Candida albicans TIM23 (Mitochondrial import inner membrane translocase subunit TIM23) [Q59YG5]

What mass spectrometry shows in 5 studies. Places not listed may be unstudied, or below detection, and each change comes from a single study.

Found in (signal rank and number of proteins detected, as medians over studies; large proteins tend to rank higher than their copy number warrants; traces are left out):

  cultured cells | rank 840 of 3600 (3 studies, 830 to 2000)
  bone marrow-derived macrophages (Mus musculus with Candida albicans) | rank 2700 of 9300 (1 study)

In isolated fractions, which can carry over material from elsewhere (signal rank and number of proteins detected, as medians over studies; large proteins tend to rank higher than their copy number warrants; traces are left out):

  cultured cells, mitochondria | rank 260 of 2000 (1 study)